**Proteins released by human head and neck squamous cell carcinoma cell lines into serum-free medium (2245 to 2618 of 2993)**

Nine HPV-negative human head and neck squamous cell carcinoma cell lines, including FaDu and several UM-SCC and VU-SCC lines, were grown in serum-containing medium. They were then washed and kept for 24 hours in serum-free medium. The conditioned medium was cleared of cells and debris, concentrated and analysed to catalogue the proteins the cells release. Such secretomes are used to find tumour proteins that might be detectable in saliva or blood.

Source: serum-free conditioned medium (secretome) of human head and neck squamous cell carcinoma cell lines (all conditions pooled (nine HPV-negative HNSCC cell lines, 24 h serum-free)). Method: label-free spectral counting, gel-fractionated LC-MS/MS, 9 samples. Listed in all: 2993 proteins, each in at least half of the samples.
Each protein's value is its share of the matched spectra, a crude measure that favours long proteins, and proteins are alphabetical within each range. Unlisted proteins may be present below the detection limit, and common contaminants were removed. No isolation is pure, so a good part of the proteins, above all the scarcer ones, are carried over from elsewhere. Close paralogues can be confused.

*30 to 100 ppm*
* ARFGAP1 ADP-ribosylation factor GTPase-activating protein 1 — annotated in: cytoplasm and Golgi
* CD82 CD82 antigen — annotated in: cell membrane and cytoplasmic vesicle
* CHMP2A Charged multivesicular body protein 2a — annotated in: late endosome membrane and nucleus
* CIAO2B Cytosolic iron-sulfur assembly component 2B — annotated in: nucleus and cytoplasm
* DNAAF5 Dynein axonemal assembly factor 5 — annotated in: cytoplasm and dynein axonemal particle
* FYB1 FYN-binding protein 1 — annotated in: cytoplasm and nucleus
* GBP4/GBP7 Guanylate-binding protein 4 — annotated in: Golgi and cytoplasm
* GSTM3/GSTM5 Glutathione S-transferase Mu 3 — annotated in: cytoplasm
* IWS1 Protein IWS1 homolog — annotated in: nucleus
* MSRA Mitochondrial peptide methionine sulfoxide reductase — annotated in: mitochondrion and cytoplasm
* MYO6 Unconventional myosin-VI — annotated in: Golgi and nucleus
* NAA20 N-alpha-acetyltransferase 20 — annotated in: cytoplasm and nucleus
* NUP88 Nuclear pore complex protein Nup88 — annotated in: nucleus and nuclear pore complex
* PCOLCE2 Procollagen C-endopeptidase enhancer 2 — annotated in: secreted
* PGRMC2 Membrane-associated progesterone receptor component 2 — annotated in: membrane and nucleus
* PRPS2 Ribose-phosphate pyrophosphokinase 2
* RFK Riboflavin kinase — annotated in: cytoplasm
* RIGI Antiviral innate immune response receptor RIG-I — annotated in: cytoplasm and cell projection
* RPA3 Replication protein A 14 kDa subunit — annotated in: nucleus
* RTF2 Replication termination factor 2 — annotated in: chromosome
* SAP30BP SAP30-binding protein — annotated in: nucleus
* SCRN2 Secernin-2
* SH3GLB2 Endophilin-B2 — annotated in: cytoplasm
* SMARCE1 SWI/SNF-related matrix-associated actin-dependent regulator of chromatin subfamily E member 1 — annotated in: nucleus
* ZNF622 Cytoplasmic 60S subunit biogenesis factor ZNF622 — annotated in: cytoplasm and nucleus

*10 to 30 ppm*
* AAMDC Mth938 domain-containing protein — annotated in: cytoplasm
* AARSD1 Alanyl-tRNA editing protein Aarsd1 — annotated in: cytoplasm
* ABHD10 Palmitoyl-protein thioesterase ABHD10, mitochondrial — annotated in: mitochondrion
* ABI1 Abl interactor 1 — annotated in: cytoplasm and nucleus
* ABRAXAS2 BRISC complex subunit Abraxas 2 — annotated in: cytoplasm and nucleus
* ACP5 Tartrate-resistant acid phosphatase type 5 — annotated in: lysosome
* ACP7 Acid phosphatase type 7 — annotated in: secreted
* ACYP2 Acylphosphatase-2
* ADIRF Adipogenesis regulatory factor — annotated in: nucleus
* AHCTF1 Protein ELYS — annotated in: cytoplasm and nucleus
* AHCYL1/AHCYL2 S-adenosylhomocysteine hydrolase-like protein 1 — annotated in: endoplasmic reticulum and cytoplasm
* AKAP13 A-kinase anchor protein 13 — annotated in: cytoplasm and cytosol
* ALDH1B1 Aldehyde dehydrogenase X, mitochondrial — annotated in: mitochondrion
* AMY2B/AMY2A Alpha-amylase 2B — annotated in: secreted
* ANAPC4 Anaphase-promoting complex subunit 4 — annotated in: nucleus
* AP3D1 AP-3 complex subunit delta-1 — annotated in: cytoplasm and Golgi
* ARFGEF2 Brefeldin A-inhibited guanine nucleotide-exchange protein 2 — annotated in: cytoplasm and membrane
* ARHGAP17 Rho GTPase-activating protein 17 — annotated in: membrane and cytoplasm
* ARHGEF1 Rho guanine nucleotide exchange factor 1 — annotated in: cytoplasm and membrane
* ARHGEF7 Rho guanine nucleotide exchange factor 7 — annotated in: cell junction and focal adhesion
* ARIH2 E3 ubiquitin-protein ligase ARIH2 — annotated in: nucleus and cytoplasm
* ARL2BP ADP-ribosylation factor-like protein 2-binding protein — annotated in: cytoplasm and mitochondrion
* ARL6IP1 ADP-ribosylation factor-like protein 6-interacting protein 1 — annotated in: endomembrane system and endoplasmic reticulum
* ARL8A ADP-ribosylation factor-like protein 8A — annotated in: late endosome membrane and lysosome
* ARRDC1 Arrestin domain-containing protein 1 — annotated in: cell membrane
* ASF1A Histone chaperone ASF1A — annotated in: nucleus and chromosome
* ASH2L Set1/Ash2 histone methyltransferase complex subunit ASH2 — annotated in: nucleus
* ATG16L1 Autophagy-related protein 16-1 — annotated in: cytoplasm and preautophagosomal structure membrane
* ATG3 Ubiquitin-like-conjugating enzyme ATG3 — annotated in: cytoplasm
* ATP1B3 Sodium/potassium-transporting ATPase subunit beta-3 — annotated in: apical cell membrane and basolateral cell membrane
* ATP6V1E1 V-type proton ATPase subunit E 1 — annotated in: apical cell membrane and cytoplasmic vesicle
* B3GAT3/B3GAT2 Galactosylgalactosylxylosylprotein 3-beta-glucuronosyltransferase 3 — annotated in: Golgi
* B4GALT3 Beta-1,4-galactosyltransferase 3 — annotated in: Golgi
* BABAM1 BRISC and BRCA1-A complex member 1 — annotated in: cytoplasm and nucleus
* BACC1 BPTF-associated chromatin complex component 1 — annotated in: nucleus
* BCL2L13 Bcl-2-like protein 13 — annotated in: mitochondrion and nucleus
* BIRC6 Dual E2 ubiquitin-conjugating enzyme/E3 ubiquitin-protein ligase BIRC6 — annotated in: Golgi and endosome
* BOD1L1 Biorientation of chromosomes in cell division protein 1-like 1 — annotated in: chromosome
* BPGM Bisphosphoglycerate mutase
* BPNT2 Golgi-resident adenosine 3',5'-bisphosphate 3'-phosphatase — annotated in: Golgi
* BTAF1 TATA-binding protein-associated factor 172 — annotated in: nucleus
* C12orf57 Protein C10 — annotated in: cytoplasm
* CACNA1A Voltage-dependent P/Q-type calcium channel subunit alpha-1A — annotated in: cell membrane
* CARS2 Probable cysteine--tRNA ligase, mitochondrial — annotated in: mitochondrion
* CCDC9 Coiled-coil domain-containing protein 9
* CCS Copper chaperone for superoxide dismutase — annotated in: cytoplasm
* CD55 Complement decay-accelerating factor — annotated in: cell membrane and secreted
* CDKN2AIP CDKN2A-interacting protein — annotated in: nucleus and nucleoplasm
* CEP170 Centrosomal protein of 170 kDa — annotated in: cytoplasm and cytoskeleton
* CGN Cingulin — annotated in: cell junction and tight junction
* CHAC2 Glutathione-specific gamma-glutamylcyclotransferase 2 — annotated in: cytoplasm and cytosol
* CHIA Acidic mammalian chitinase — annotated in: secreted and cytoplasm
* CHMP1B Charged multivesicular body protein 1b — annotated in: cytoplasm and cytosol
* CHRAC1 Chromatin accessibility complex protein 1 — annotated in: nucleus
* CIRBP Cold-inducible RNA-binding protein — annotated in: nucleus and nucleoplasm
* CLASP1 CLIP-associating protein 1 — annotated in: cytoplasm and cytoskeleton
* CLIC3 Chloride intracellular channel protein 3 — annotated in: nucleus and membrane
* CLNS1A Methylosome subunit pICln — annotated in: cytoplasm and cytosol
* CNOT3 CCR4-NOT transcription complex subunit 3 — annotated in: cytoplasm and nucleus
* COMP Cartilage oligomeric matrix protein — annotated in: secreted and extracellular space
* COPG2 Coatomer subunit gamma-2 — annotated in: cytoplasm and cytosol
* CORO1A Coronin-1A — annotated in: cytoplasm and cytoskeleton
* COX17 Cytochrome c oxidase copper chaperone — annotated in: mitochondrion and cytoplasm
* COX5A Cytochrome c oxidase subunit 5A, mitochondrial — annotated in: mitochondrion
* CPSF2 Cleavage and polyadenylation specificity factor subunit 2 — annotated in: nucleus
* CSNK2B Casein kinase II subunit beta — annotated in: nucleus
* CTH Cystathionine gamma-lyase — annotated in: cytoplasm
* CUTC Copper homeostasis protein cutC homolog — annotated in: cytoplasm and nucleus
* CWC27 Spliceosome-associated protein CWC27 homolog — annotated in: nucleus
* CWF19L1 CWF19-like protein 1
* CXCL10 C-X-C motif chemokine 10 — annotated in: secreted
* CXCL3/CXCL2 C-X-C motif chemokine 3 — annotated in: secreted
* CYHR1 Cysteine and histidine-rich protein 1
* DBR1 Lariat debranching enzyme — annotated in: nucleus
* DCBLD1 Discoidin, CUB and LCCL domain-containing protein 1 — annotated in: membrane
* DCTN3 Dynactin subunit 3 — annotated in: cytoplasm and cytoskeleton
* DCTN5 Dynactin subunit 5 — annotated in: cytoplasm and cytoskeleton
* DDAH2 Putative hydrolase DDAH2 — annotated in: cytoplasm and mitochondrion
* DENND5A DENN domain-containing protein 5A — annotated in: Golgi
* DHX16 Pre-mRNA-splicing factor ATP-dependent RNA helicase DHX16 — annotated in: nucleus and nucleoplasm
* DIABLO Diablo IAP-binding mitochondrial protein — annotated in: mitochondrion and cytoplasm
* DIDO1 Death-inducer obliterator 1 — annotated in: cytoplasm and nucleus
* DLGAP4 Disks large-associated protein 4 — annotated in: membrane
* DLK2 Protein delta homolog 2 — annotated in: membrane
* DLST Dihydrolipoyllysine-residue succinyltransferase component of 2-oxoglutarate dehydrogenase complex, mitochondrial — annotated in: mitochondrion and nucleus
* DNAAF10 Dynein axonemal assembly factor 10 — annotated in: dynein axonemal particle
* DNTTIP2 Deoxynucleotidyltransferase terminal-interacting protein 2 — annotated in: nucleus and nucleolus
* DOCK7 Dedicator of cytokinesis protein 7 — annotated in: cell projection and axon
* DPF2 Zinc finger protein ubi-d4 — annotated in: nucleus and cytoplasm
* DPY30 Protein dpy-30 homolog — annotated in: nucleus and Golgi
* DR1 Protein Dr1 — annotated in: nucleus
* DSE Dermatan-sulfate epimerase — annotated in: endoplasmic reticulum and Golgi
* DTX3L E3 ubiquitin-protein ligase DTX3L — annotated in: cytoplasm and nucleus
* ECE1 Endothelin-converting enzyme 1 — annotated in: cell membrane
* EED Polycomb protein EED — annotated in: nucleus and chromosome
* EFNB2 Ephrin-B2 — annotated in: cell membrane and cell junction
* EHBP1L1 EH domain-binding protein 1-like protein 1 — annotated in: endosome
* EHD2 EH domain-containing protein 2 — annotated in: cell membrane and membrane
* EIF2B3 Translation initiation factor eIF2B subunit gamma — annotated in: cytoplasm and cytosol
* ENY2 Transcription and mRNA export factor ENY2 — annotated in: nucleus and nucleoplasm
* EOGT EGF domain-specific O-linked N-acetylglucosamine transferase — annotated in: endoplasmic reticulum
* EPB41L1 Band 4.1-like protein 1 — annotated in: cytoplasm and cytoskeleton
* EPHA1 Ephrin type-A receptor 1 — annotated in: cell membrane
* EPHB3 Ephrin type-B receptor 3 — annotated in: cell membrane and cell projection
* EPN1/EPN3 Epsin-1 — annotated in: cytoplasm and cell membrane
* ERBB2 Receptor tyrosine-protein kinase erbB-2 — annotated in: cell membrane and cell projection
* F3 Tissue factor — annotated in: membrane and secreted
* FAM107B Protein FAM107B
* FAM83H Protein FAM83H — annotated in: cytoplasm and cytoskeleton
* FAM91A1 Protein FAM91A1 — annotated in: Golgi and cytoplasmic vesicle
* FBXO2 F-box only protein 2 — annotated in: cytoplasm and microsome membrane
* FIP1L1 Pre-mRNA 3'-end-processing factor FIP1 — annotated in: nucleus
* FNTB Protein farnesyltransferase subunit beta
* FOCAD Focadhesin — annotated in: cell junction and focal adhesion
* FSIP2 Fibrous sheath-interacting protein 2
* FUCA1 Tissue alpha-L-fucosidase — annotated in: lysosome
* GALK2 N-acetylgalactosamine kinase
* GALNT12 Polypeptide N-acetylgalactosaminyltransferase 12 — annotated in: Golgi
* GAN Gigaxonin — annotated in: cytoplasm and cytoskeleton
* GATAD2A Transcriptional repressor p66-alpha — annotated in: nucleus and chromosome
* GCC2 GRIP and coiled-coil domain-containing protein 2 — annotated in: cytoplasm and Golgi
* GCSH Glycine cleavage system H protein, mitochondrial — annotated in: mitochondrion
* GFER FAD-linked sulfhydryl oxidase ALR — annotated in: mitochondrion and cytoplasm
* GLCE D-glucuronyl C5-epimerase — annotated in: Golgi
* GNAI2/GNAT1/GNAO1/… Guanine nucleotide-binding protein G(i) subunit alpha-2 — annotated in: cytoplasm and cytoskeleton
* GNG12 Guanine nucleotide-binding protein G(I)/G(S)/G(O) subunit gamma-12 — annotated in: cell membrane
* GNL1 Guanine nucleotide-binding protein-like 1
* GOLIM4 Golgi integral membrane protein 4 — annotated in: Golgi and endosome membrane
* GOLPH3/GOLPH3L Golgi phosphoprotein 3 — annotated in: Golgi and mitochondrion
* GPX4 Phospholipid hydroperoxide glutathione peroxidase GPX4 — annotated in: mitochondrion and cytoplasm
* GRSF1 G-rich sequence factor 1 — annotated in: mitochondrion and cytoplasm
* GRWD1 Glutamate-rich WD repeat-containing protein 1 — annotated in: nucleus and nucleolus
* GSTT1 Glutathione S-transferase theta-1 — annotated in: cytoplasm
* HDAC1/HDAC3 Histone deacetylase 1 — annotated in: nucleus
* HDGFL3 Hepatoma-derived growth factor-related protein 3 — annotated in: nucleus
* HDHD2 Haloacid dehalogenase-like hydrolase domain-containing protein 2
* HELLS Lymphoid-specific helicase — annotated in: nucleus
* HIF1AN Hypoxia-inducible factor 1-alpha inhibitor — annotated in: nucleus and cytoplasm
* HIKESHI Protein Hikeshi — annotated in: cytoplasm and cytosol
* HINT2 Adenosine 5'-monophosphoramidase HINT2 — annotated in: mitochondrion
* HNRNPLL Heterogeneous nuclear ribonucleoprotein L-like
* HOOK3 Protein Hook homolog 3 — annotated in: cytoplasm and cytoskeleton
* HPCAL1/HPCA/NCALD Hippocalcin-like protein 1 — annotated in: membrane
* HSPA14 Heat shock 70 kDa protein 14 — annotated in: cytoplasm and cytosol
* IFITM3/IFITM1/IFITM2 Interferon-induced transmembrane protein 3 — annotated in: cell membrane and late endosome membrane
* IFT27 Intraflagellar transport protein 27 homolog — annotated in: cell projection and cilium
* IGF2BP2 Insulin-like growth factor 2 mRNA-binding protein 2 — annotated in: nucleus and cytoplasm
* IL1A Interleukin-1 alpha — annotated in: nucleus and cytoplasm
* IL6 Interleukin-6 — annotated in: secreted
* INPP4B Inositol polyphosphate 4-phosphatase type II
* IQGAP2 Ras GTPase-activating-like protein IQGAP2
* IRF2BP2 Interferon regulatory factor 2-binding protein 2 — annotated in: cytoplasm and nucleus
* ISCU Iron-sulfur cluster assembly enzyme ISCU — annotated in: mitochondrion and cytoplasm
* ISG20 Interferon-stimulated gene 20 kDa protein — annotated in: nucleus and nucleolus
* ITCH/WWP2/WWP1 E3 ubiquitin-protein ligase Itchy homolog — annotated in: cell membrane and cytoplasm
* JAKMIP1 Janus kinase and microtubule-interacting protein 1 — annotated in: cytoplasm and cytoskeleton
* KPNA3 Importin subunit alpha-4 — annotated in: cytoplasm and nucleus
* KYAT1 Kynurenine--oxoglutarate transaminase 1 — annotated in: cytoplasm and cytosol
* LAMTOR3 Ragulator complex protein LAMTOR3 — annotated in: late endosome membrane
* LAMTOR5 Ragulator complex protein LAMTOR5 — annotated in: lysosome and cytoplasm
* LARS2 Leucine--tRNA ligase, mitochondrial — annotated in: mitochondrion
* LBR Delta(14)-sterol reductase LBR — annotated in: nucleus and endoplasmic reticulum
* LEO1 RNA polymerase-associated protein LEO1 — annotated in: nucleus
* LEPR Leptin receptor — annotated in: cell membrane and basolateral cell membrane
* LHPP Phospholysine phosphohistidine inorganic pyrophosphate phosphatase — annotated in: cytoplasm and nucleus
* LIF Leukemia inhibitory factor — annotated in: secreted
* LIG1 DNA ligase 1 — annotated in: nucleus
* LOX Protein-lysine 6-oxidase — annotated in: secreted and extracellular space
* LRP4 Low-density lipoprotein receptor-related protein 4 — annotated in: cell membrane
* LRP6 Low-density lipoprotein receptor-related protein 6 — annotated in: cell membrane and endoplasmic reticulum
* LRRC20 Leucine-rich repeat-containing protein 20
* LRRFIP2 Leucine-rich repeat flightless-interacting protein 2
* LSM8 U6 snRNA-associated Sm-like protein LSm8 — annotated in: nucleus
* LUC7L Putative RNA-binding protein Luc7-like 1
* LY96 Lymphocyte antigen 96 — annotated in: secreted and extracellular space
* MAP2K2 Dual specificity mitogen-activated protein kinase kinase 2 — annotated in: cytoplasm and membrane
* MBNL1 Muscleblind-like protein 1 — annotated in: nucleus and cytoplasm
* MCFD2 Multiple coagulation factor deficiency protein 2 — annotated in: endoplasmic reticulum and Golgi
* METTL26 Methyltransferase-like 26
* MFAP1 Microfibrillar-associated protein 1 — annotated in: nucleus
* MIA3 Transport and Golgi organization protein 1 homolog — annotated in: endoplasmic reticulum
* MICA MHC class I polypeptide-related sequence A — annotated in: cell membrane and cytoplasm
* MICB MHC class I polypeptide-related sequence B — annotated in: cell membrane
* MIPEP Mitochondrial intermediate peptidase — annotated in: mitochondrion
* MKLN1 Muskelin — annotated in: cytoplasm and cytosol
* MKNK1 MAP kinase-interacting serine/threonine-protein kinase 1 — annotated in: cytoplasm and nucleus
* MMS19 MMS19 nucleotide excision repair protein homolog — annotated in: nucleus and cytoplasm
* MNAT1 CDK-activating kinase assembly factor MAT1 — annotated in: nucleus
* MOCS2 Molybdopterin synthase catalytic subunit — annotated in: cytoplasm and cytosol
* MSLN Mesothelin — annotated in: cell membrane and Golgi
* MTM1 Myotubularin — annotated in: cytoplasm and cell membrane
* MTMR1 Phosphatidylinositol-3-phosphate phosphatase MTMR1 — annotated in: cell membrane and cytoplasm
* NAPG Gamma-soluble NSF attachment protein — annotated in: membrane and Golgi
* NAXD ATP-dependent (S)-NAD(P)H-hydrate dehydratase — annotated in: mitochondrion
* NDRG3 Protein NDRG3
* NDUFA2 NADH dehydrogenase [ubiquinone] 1 alpha subcomplex subunit 2 — annotated in: mitochondrion
* NDUFAB1 Acyl carrier protein, mitochondrial — annotated in: mitochondrion
* NDUFS6 NADH dehydrogenase [ubiquinone] iron-sulfur protein 6, mitochondrial — annotated in: mitochondrion
* NDUFV2 NADH dehydrogenase [ubiquinone] flavoprotein 2, mitochondrial — annotated in: mitochondrion
* NEDD4 E3 ubiquitin-protein ligase NEDD4 — annotated in: cytoplasm and nucleus
* NEFM/NEFL Neurofilament medium polypeptide — annotated in: cytoplasm and cytoskeleton
* NEK9 Serine/threonine-protein kinase Nek9 — annotated in: cytoplasm and nucleus
* NFKB1 Nuclear factor NF-kappa-B p105 subunit — annotated in: cytoplasm and nucleus
* NME3 Nucleoside diphosphate kinase 3 — annotated in: mitochondrion and cytoplasm
* NOL6 Nucleolar protein 6 — annotated in: nucleus and nucleolus
* NOP56 Nucleolar protein 56 — annotated in: nucleus and nucleolus
* NPM3 Nucleoplasmin-3 — annotated in: nucleus and nucleolus
* NRAS GTPase NRas — annotated in: cell membrane and Golgi
* NTN4 Netrin-4 — annotated in: secreted and extracellular space
* NUB1 NEDD8 ultimate buster 1 — annotated in: nucleus
* NUDT3 Diphosphoinositol polyphosphate phosphohydrolase 1 — annotated in: cytoplasm and nucleus
* NUP153 Nuclear pore complex protein Nup153 — annotated in: nucleus and nuclear pore complex
* NUSAP1 Nucleolar and spindle-associated protein 1 — annotated in: cytoplasm and nucleus
* OARD1 ADP-ribose glycohydrolase OARD1 — annotated in: nucleus and nucleoplasm
* OPTN Optineurin — annotated in: cytoplasm and perinuclear region
* OS9 Protein OS-9 — annotated in: endoplasmic reticulum
* OTULIN Ubiquitin thioesterase otulin — annotated in: cytoplasm
* OXSR1 Serine/threonine-protein kinase OSR1 — annotated in: cytoplasm
* P3H2 Prolyl 3-hydroxylase 2 — annotated in: endoplasmic reticulum and sarcoplasmic reticulum
* P4HA2 Prolyl 4-hydroxylase subunit alpha-2 — annotated in: endoplasmic reticulum
* PAAF1 Proteasomal ATPase-associated factor 1
* PACS1 Phosphofurin acidic cluster sorting protein 1 — annotated in: Golgi
* PBK Lymphokine-activated killer T-cell-originated protein kinase
* PCLAF PCNA-associated factor — annotated in: nucleus and cytoplasm
* PCM1 Pericentriolar material 1 protein — annotated in: cytoplasm and cytoskeleton
* PCSK5 Proprotein convertase subtilisin/kexin type 5 — annotated in: secreted and endomembrane system
* PCSK6 Proprotein convertase subtilisin/kexin type 6 — annotated in: secreted and endoplasmic reticulum
* PDE12 2',5'-phosphodiesterase 12 — annotated in: mitochondrion
* PDIA5 Protein disulfide-isomerase A5 — annotated in: endoplasmic reticulum
* PDPR Pyruvate dehydrogenase phosphatase regulatory subunit, mitochondrial — annotated in: mitochondrion
* PDXP Chronophin — annotated in: cytoplasm and cytosol
* PGRMC1 Membrane-associated progesterone receptor component 1 — annotated in: microsome membrane and smooth endoplasmic reticulum membrane
* PI3 Elafin — annotated in: secreted
* PKN2 Serine/threonine-protein kinase N2 — annotated in: cytoplasm and nucleus
* PKP2 Plakophilin-2 — annotated in: nucleus and cell junction
* PLD3 5'-3' exonuclease PLD3 — annotated in: endoplasmic reticulum and lysosome
* PLXDC2 Plexin domain-containing protein 2 — annotated in: membrane
* PNN Pinin — annotated in: nucleus and cell junction
* POGLUT3 Protein O-glucosyltransferase 3 — annotated in: endoplasmic reticulum
* POLR1C DNA-directed RNA polymerases I and III subunit RPAC1 — annotated in: nucleus and nucleolus
* PPP1R14C Protein phosphatase 1 regulatory subunit 14C — annotated in: cytoplasm and membrane
* PPP1R18 Phostensin — annotated in: cytoplasm and cytoskeleton
* PPP3R1 Calcineurin subunit B type 1 — annotated in: cytoplasm and cytosol
* PQBP1 Polyglutamine-binding protein 1 — annotated in: nucleus and cytoplasmic granule
* PREPL Prolyl endopeptidase-like — annotated in: cytoplasm and cytosol
* PRIM1 DNA primase small subunit
* PRKACB cAMP-dependent protein kinase catalytic subunit beta — annotated in: cytoplasm and cell membrane
* PRKAR1B cAMP-dependent protein kinase type I-beta regulatory subunit — annotated in: cell membrane
* PRPSAP2 Phosphoribosyl pyrophosphate synthase-associated protein 2
* PRRC1 Protein PRRC1 — annotated in: Golgi and cytoplasm
* PSME3IP1 PSME3-interacting protein — annotated in: nucleus
* PTP4A2/PTP4A1 Protein tyrosine phosphatase type IVA 2 — annotated in: cell membrane and early endosome
* PTPN12 Tyrosine-protein phosphatase non-receptor type 12 — annotated in: cytoplasm and cell junction
* PYCR3 Pyrroline-5-carboxylate reductase 3 — annotated in: cytoplasm
* QTRT2 Queuine tRNA-ribosyltransferase accessory subunit 2 — annotated in: cytoplasm and mitochondrion
* RAB1B Ras-related protein Rab-1B — annotated in: cytoplasm and membrane
* RAB35 Ras-related protein Rab-35 — annotated in: cell membrane and membrane
* RABIF Guanine nucleotide exchange factor MSS4
* RACGAP1 Rac GTPase-activating protein 1 — annotated in: nucleus and cytoplasm
* RANGRF Ran guanine nucleotide release factor — annotated in: nucleus and cytoplasm
* RBM10/RBM6 RNA-binding protein 10 — annotated in: nucleus
* RIF1 Telomere-associated protein RIF1 — annotated in: nucleus and chromosome
* RNASEH2C Ribonuclease H2 subunit C — annotated in: nucleus
* RNMT mRNA cap guanine-N(7) methyltransferase — annotated in: nucleus
* RPL18 Large ribosomal subunit protein eL18 — annotated in: cytoplasm and cytosol
* RPL34 Large ribosomal subunit protein eL34 — annotated in: cytoplasm and cytosol
* RPL36AL/RPL36A Ribosomal protein eL42-like — annotated in: cytoplasm
* RPP40 Ribonuclease P protein subunit p40 — annotated in: nucleus and nucleolus
* RPS6KA1 Ribosomal protein S6 kinase alpha-1 — annotated in: nucleus and cytoplasm
* RTF1 RNA polymerase-associated protein RTF1 homolog — annotated in: nucleus and nucleoplasm
* RTN3 Reticulon-3 — annotated in: endoplasmic reticulum and Golgi
* SAR1A/SAR1B Small COPII coat GTPase SAR1A — annotated in: endoplasmic reticulum and Golgi
* SCAF11 Protein SCAF11 — annotated in: nucleus
* SDE2 Splicing regulator SDE2 — annotated in: nucleus and cytoplasm
* SEC24D Protein transport protein Sec24D — annotated in: cytoplasmic vesicle and copii-coated vesicle membrane
* SEC61B Protein transport protein Sec61 subunit beta — annotated in: endoplasmic reticulum
* SEH1L Nucleoporin SEH1 — annotated in: chromosome and centromere
* SELENOF Selenoprotein F — annotated in: endoplasmic reticulum
* SERPINA3 Alpha-1-antichymotrypsin — annotated in: secreted
* SETD3 Actin-histidine N-methyltransferase — annotated in: cytoplasm and nucleus
* SH3BGRL2 SH3 domain-binding glutamic acid-rich-like protein 2 — annotated in: nucleus
* SHC1/SHC2 SHC-transforming protein 1 — annotated in: cytoplasm and cell junction
* SIAE Sialate O-acetylesterase — annotated in: lysosome and cytoplasm
* SIRT5 NAD-dependent protein deacylase sirtuin-5, mitochondrial — annotated in: mitochondrion and cytoplasm
* SLIRP SRA stem-loop-interacting RNA-binding protein, mitochondrial — annotated in: mitochondrion and nucleus
* SMARCB1 SWI/SNF-related matrix-associated actin-dependent regulator of chromatin subfamily B member 1 — annotated in: nucleus
* SMARCC1 SWI/SNF complex subunit SMARCC1 — annotated in: nucleus and cytoplasm
* SNF8 Vacuolar-sorting protein SNF8 — annotated in: cytoplasm and endosome membrane
* SORBS3 Vinexin — annotated in: cell junction and cytoplasm
* SP100/SP140L Nuclear autoantigen Sp-100 — annotated in: nucleus and pml body
* SPATS2L SPATS2-like protein — annotated in: cytoplasm and nucleus
* SPRYD4 SPRY domain-containing protein 4
* SPRYD7 SPRY domain-containing protein 7
* SRPK2/SRPK3 SRSF protein kinase 2 — annotated in: cytoplasm and nucleus
* SRSF6/SRSF4 Serine/arginine-rich splicing factor 6 — annotated in: nucleus
* STK10 Serine/threonine-protein kinase 10 — annotated in: cell membrane
* STRBP Spermatid perinuclear RNA-binding protein — annotated in: cytoplasm
* STXBP3 Syntaxin-binding protein 3 — annotated in: cytoplasm and cytosol
* SUMF1 Formylglycine-generating enzyme — annotated in: endoplasmic reticulum
* SYAP1 Synapse-associated protein 1 — annotated in: cytoplasm and perinuclear region
* TACO1 Translational activator of cytochrome c oxidase 1 — annotated in: mitochondrion
* TAOK3/TAOK1/TAOK2 Serine/threonine-protein kinase TAO3 — annotated in: cytoplasm and cell membrane
* TARDBP TAR DNA-binding protein 43 — annotated in: nucleus and cytoplasm
* TBCD Tubulin-specific chaperone D — annotated in: cell junction and tight junction
* TERF2IP Telomeric repeat-binding factor 2-interacting protein 1 — annotated in: nucleus and cytoplasm
* TFAM Transcription factor A, mitochondrial — annotated in: mitochondrion
* THBS2 Thrombospondin-2
* THOC2 THO complex subunit 2 — annotated in: nucleus and cytoplasm
* THOC6 THO complex subunit 6 — annotated in: nucleus
* TIA1 Cytotoxic granule associated RNA binding protein TIA1 — annotated in: nucleus and cytoplasm
* TIMM8A Mitochondrial import inner membrane translocase subunit Tim8 A — annotated in: mitochondrion
* TIMM8B Mitochondrial import inner membrane translocase subunit Tim8 B — annotated in: mitochondrion
* TLE3/TLE2 Transducin-like enhancer protein 3 — annotated in: nucleus
* TMED10 Transmembrane emp24 domain-containing protein 10 — annotated in: endoplasmic reticulum and Golgi
* TP63 Tumor protein 63 — annotated in: nucleus
* TRA2B Transformer-2 protein homolog beta — annotated in: nucleus
* TRAFD1 TRAF-type zinc finger domain-containing protein 1
* TRIM33 E3 ubiquitin-protein ligase TRIM33 — annotated in: nucleus
* TST Thiosulfate sulfurtransferase — annotated in: mitochondrion
* TSTD1 Thiosulfate:glutathione sulfurtransferase — annotated in: cytoplasm and perinuclear region
* TTC9C Tetratricopeptide repeat protein 9C
* TUBG2/TUBG1 Tubulin gamma-2 chain — annotated in: cytoplasm and cytoskeleton
* TXNRD2 Thioredoxin reductase 2, mitochondrial — annotated in: mitochondrion
* UACA Uveal autoantigen with coiled-coil domains and ankyrin repeats — annotated in: nucleus and cytoplasm
* UBA5 Ubiquitin-like modifier-activating enzyme 5 — annotated in: cytoplasm and nucleus
* UBE2A Ubiquitin-conjugating enzyme E2 A — annotated in: late endosome and lysosome
* UBE2G1 Ubiquitin-conjugating enzyme E2 G1
* UBE2G2 Ubiquitin-conjugating enzyme E2 G2 — annotated in: endoplasmic reticulum and lipid droplet
* UBE4B Ubiquitin conjugation factor E4 B — annotated in: cytoplasm and nucleus
* UBL7 Ubiquitin-like protein 7
* UBXN7 UBX domain-containing protein 7 — annotated in: nucleus
* UCHL1 Ubiquitin carboxyl-terminal hydrolase isozyme L1 — annotated in: cytoplasm and endoplasmic reticulum
* UHRF1 E3 ubiquitin-protein ligase UHRF1 — annotated in: nucleus
* VAMP7 Vesicle-associated membrane protein 7 — annotated in: cytoplasmic vesicle and secretory vesicle membrane
* VPS36 Vacuolar protein-sorting-associated protein 36 — annotated in: cytoplasm and endosome
* VSNL1/HPCAL4 Visinin-like protein 1
* WASF2 Actin-binding protein WASF2 — annotated in: cytoplasm and cytoskeleton
* WASHC5 WASH complex subunit 5 — annotated in: cytoplasm and cytosol
* WBP2 WW domain-binding protein 2 — annotated in: cytoplasm and nucleus
* WDFY1 WD repeat and FYVE domain-containing protein 1 — annotated in: early endosome
* WDR48 WD repeat-containing protein 48 — annotated in: nucleus and cytoplasm
* WDR70 WD repeat-containing protein 70
* XIRP2 Xin actin-binding repeat-containing protein 2 — annotated in: cell junction
* YTHDC1 YTH domain-containing protein 1 — annotated in: nucleus
* ZC3H14 Zinc finger CCCH domain-containing protein 14 — annotated in: nucleus and cytoplasm
* ZC3H18 Zinc finger CCCH domain-containing protein 18 — annotated in: nucleus
* ZFAND6 AN1-type zinc finger protein 6 — annotated in: cytoplasm
* ZRANB2 Zinc finger Ran-binding domain-containing protein 2 — annotated in: nucleus
* ZW10 Centromere/kinetochore protein zw10 homolog — annotated in: cytoplasm and endoplasmic reticulum